Title: Putative polypeptide N-acetylgalactosaminyltransferase 9 (Pgant9), Drosophila melanogaster

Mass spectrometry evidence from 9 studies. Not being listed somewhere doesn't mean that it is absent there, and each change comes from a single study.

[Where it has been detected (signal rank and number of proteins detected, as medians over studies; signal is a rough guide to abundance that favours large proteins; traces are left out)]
* male accessory gland  rank 430 of 1500 (1 study)
* midgut  rank 690 of 1900 (2 studies, 610 to 760)
* testis  rank 2000 of 5700 (1 study)
* whole body  rank 1900 of 4900 (2 studies, 1200 to 2600)
* prepupa  rank 3900 of 6900 (1 study)

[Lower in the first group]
* dissected guts of adult male Drosophila melanogaster | P. entomophila infection (16 h) vs uninfected | 1.5× (n=5)
* dissected guts of adult female Drosophila melanogaster | P. entomophila infection (16 h) vs uninfected | 1.5× (n=5)
* whole third instar Drosophila melanogaster larvae | POLγ exonuclease-deficient mtDNA mutator vs tamas wild-type control | 1.6× (n=4)